## SNTB2 (Syntrophin beta 2) in Equus caballus [A0A9L0SUR8]

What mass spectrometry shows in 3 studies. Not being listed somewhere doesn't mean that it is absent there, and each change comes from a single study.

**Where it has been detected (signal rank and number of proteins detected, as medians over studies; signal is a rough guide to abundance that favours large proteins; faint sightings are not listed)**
deep digital flexor tendon: no. 1000 of 3900 (1 study)
superficial digital flexor tendon: no. 1100 of 4600 (1 study)
common digital extensor tendon: no. 1100 of 3800 (1 study)
articular cartilage: no. 1100 of 3000 (1 study)
right atrium: no. 2200 of 4800 (1 study)
right ventricle: no. 2400 of 4600 (1 study)
left atrium: no. 2400 of 4500 (1 study)
left ventricle: no. 2500 of 4500 (1 study)